## Capn6 Calpain-6, Mus musculus

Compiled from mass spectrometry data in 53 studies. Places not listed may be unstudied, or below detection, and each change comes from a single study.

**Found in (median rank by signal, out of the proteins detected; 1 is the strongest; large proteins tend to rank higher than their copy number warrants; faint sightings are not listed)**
• 3T3-L1 adipocytes; no. 330 of 3000 (1 study)
• cardiac outflow tract; no. 1200 of 6200 (1 study)
• Neuro-2a cells; no. 1700 of 7200 (2 studies, 1000 to 2400)
• testis; no. 1800 of 8400 (3 studies, 1500 to 2900)
• embryo head; no. 1800 of 7400 (1 study)
• skin fibroblasts; no. 1800 of 5400 (1 study)
• pancreatic cancer cells; no. 2200 of 7100 (1 study)
• tail tendon; no. 1300 of 2300 (1 study)
• C2C12 cells; no. 2500 of 7200 (1 study)
• embryonic fibroblasts; no. 2300 of 4700 (9 studies, middle half 1500 to 3100)
• gastric epithelial cells; no. 2300 of 4400 (1 study)
• fibroblasts; no. 3200 of 7900 (1 study)
• GT1-7 cells; no. 2300 of 3700 (1 study)
• NIH-3T3 cells; no. 2800 of 5700 (3 studies, 1300 to 3300)
• heart; no. 2800 of 5000 (2 studies, 950 to 4600)
• head; no. 3100 of 5800 (1 study)
• forepaw; no. 2400 of 3500 (1 study)
• C2C12 myotubes; no. 3100 of 5400 (2 studies, 2500 to 3600)
• stomach; no. 3700 of 7700 (2 studies, 3500 to 3900)
• pancreatic epithelial cells; no. 3200 of 5400 (1 study)
• skeletal muscle; no. 3900 of 7500 (2 studies, 2300 to 5500)
• kidney; no. 3900 of 7500 (2 studies, 3000 to 4800)
• tenocytes; no. 3600 of 6200 (1 study)
• embryo; no. 3700 of 5700 (1 study)
• diaphragm; no. 4000 of 6100 (1 study)
• sciatic nerve; no. 4600 of 7100 (2 studies, 4100 to 5000)
• thoracic aorta; no. 5300 of 7900 (1 study)

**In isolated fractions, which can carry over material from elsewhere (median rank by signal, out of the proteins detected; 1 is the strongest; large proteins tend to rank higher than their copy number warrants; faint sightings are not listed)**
• B16-F1R2 cells, extracellular vesicles; no. 130 of 1500 (1 study)
• MC3T3-E1 cells, matrix vesicles; no. 250 of 1600 (1 study)
• lung, extracellular vesicles; no. 750 of 3600 (1 study)
• C2C12 cells, nucleus; no. 1500 of 5800 (1 study)

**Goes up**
• 3T3-L1 adipocytes differentiated in culture; Lactobacillus reuteri lysate vs untreated, day 8 of differentiation: 1.9x (n=4)
• C2C12 mouse myotubes; T-cadherin siRNA vs control siRNA: 1.6x (n=4)
• immortalized mouse embryonic fibroblasts; Clpp knockout vs control, both with non-targeting siRNA: quantified only in CLPP KO (n=3)
• liver of male C57BL/6 mice; CCl4 vs olive oil control: 2.9x (n=3)
• livers of adult female mice after 24 h fasting; hepatocyte Tsc1 knockout with RagA GTP vs wild type: 1.8x (n=4)
• allograft tumors of mouse melanoma cells grown in C57BL/6 mice; Ndufs4 knockout vs non-targeting control: 2.8x (n=4)
• primary myoblasts isolated from mouse gastrocnemius muscle and expanded in culture; ERK inhibitor (24 h) vs DMSO: 17x (n=3)

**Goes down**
• mouse embryonic fibroblasts and early iPSC colonies during reprogramming with Yamanaka factors; CYLD-deficient vs wild-type, day 3 of reprogramming: 1.5x (n=3)
• immortalized mouse embryonic fibroblasts; Lonp1 siRNA knockdown vs non-targeting siRNA, both in Clpp knockout cells: quantified only in CLPP KO (n=3)
• liver of male C57BL/6 mice; NPLC0393 vs no NPLC0393, both with CCl4: 1.7x (n=3)
• matrix vesicles isolated from extracellular matrix of MC3T3-E1 mouse osteoblast cultures; day 21 vs day 7 of osteogenic differentiation: 1.3x (n=3)
• sciatic nerve of C57BL/6J mice; 14-week-old vs 4-week-old females: 2.4x (n=3)

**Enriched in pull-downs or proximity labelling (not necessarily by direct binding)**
• anti-V5 immunoprecipitates from mouse embryonic fibroblasts expressing V5-tagged ETV1; V5-ETV1 anti-V5 pull-down vs V5 peptide-competed control: 2.1x (n=2)
• streptavidin pull-downs of TurboID-biotinylated proteins from mouse N2a neuroblastoma cells stably expressing TurboID, labelled with 50 µM biotin for 30 min; BIN1 isoform 1-TurboID vs cytosolic TurboID proximity labeling: 2.8x (n=3)